# Zinc finger protein 362 (Zfp362), Mus musculus [B1ASA5]

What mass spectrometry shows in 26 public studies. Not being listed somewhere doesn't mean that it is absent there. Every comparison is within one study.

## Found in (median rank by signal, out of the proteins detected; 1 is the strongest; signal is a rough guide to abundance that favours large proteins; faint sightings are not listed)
splenic red pulp macrophages  no. 1300 of 6400 (1 study)
T cells  no. 2700 of 5100 (2 studies, 1800 to 3500)
anterior presomitic mesoderm  no. 3300 of 7500 (1 study)
somites  no. 3500 of 7500 (1 study)
pancreatic epithelial cells  no. 2900 of 5400 (1 study)
B cells  no. 3600 of 7500 (1 study)
Th2 cells  no. 3700 of 7200 (2 studies, 3200 to 4100)
hematopoietic progenitor cells  no. 3700 of 6600 (1 study)
CD4+ T cells  no. 3700 of 6300 (2 studies, 3100 to 4200)
posterior presomitic mesoderm  no. 4100 of 7400 (1 study)
glomerulus  no. 4200 of 7400 (2 studies, 3900 to 4500)
CD8+ T cells  no. 4100 of 6800 (2 studies, 4000 to 4200)
thymus  no. 5000 of 8000 (1 study)
blood progenitor cells  no. 5500 of 8300 (1 study)
cortical neurons  no. 5700 of 8600 (1 study)

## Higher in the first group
subcellular fractions of mouse Ba/F3 cells expressing FLT3-ITD in the juxtamembrane domain | midostaurin (100 nM, 24 h) vs untreated | 2.7× (n=3)
mouse embryonic stem cell-derived gastruloids | 120 h vs 0 h | quantified only in 120 h (n=3)

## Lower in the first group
splenic CD23+ B cells from mice, purified and stimulated in vitro | TLR9 ligand added vs none, in wild-type B cells stimulated with anti-IgM and anti-CD40 | 1.7× (n=4)
splenic CD23+ B cells from mice, purified and stimulated in vitro | TLR9 ligand added vs none, in Rock1 knockout B cells stimulated with anti-IgM and anti-CD40 | 1.7× (n=4)
CD8+ T cells from wild-type mice | CD3/CD28 stimulation for 48 h vs not stimulated, Foxk1 knockout | 2.3× (n=4)
immortalized adult-derived mouse microglial (IMG) cells | LPS (24 h) vs untreated, in wild type cells | 2.3× (n=3)
in vitro polarised CD4+ T cells from spleen and lymph nodes of mice | pathogenic Th2 (TSLP + anti-GITR) vs classical Th2 polarisation, in HDAC1 knockout cells | 1.6× (n=4)

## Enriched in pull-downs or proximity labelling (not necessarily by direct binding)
anti-HA pull-downs from mouse B3 pre-B cells | HA-IKZF1 wild-type pull-down vs control cells pull-down | 18× (n=3)

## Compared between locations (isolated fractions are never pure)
Mus musculus | brain capillary fraction vs whole brain lysate | 5.2× higher (n=4)

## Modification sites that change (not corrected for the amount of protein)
S402 phosphorylation (B1ASA5): mouse Ba/F3 pro-B cells expressing JAK2 | ruxolitinib and EPO vs EPO alone, wild-type JAK2 | 3.2× lower (n=4)
S408 phosphorylation (B1ASA5): mouse Ba/F3 cells expressing FLT3-ITD with the insertion in the juxtamembrane domain | quizartinib (24 h) vs untreated | 3.2× higher (n=4)
S408 phosphorylation (B1ASA5): ULK1/ULK2 double knockout mouse embryonic fibroblasts | HBSS starvation (1 h) vs fed DMEM, in ULK1-re-expressing cells | 1.9× higher (n=5)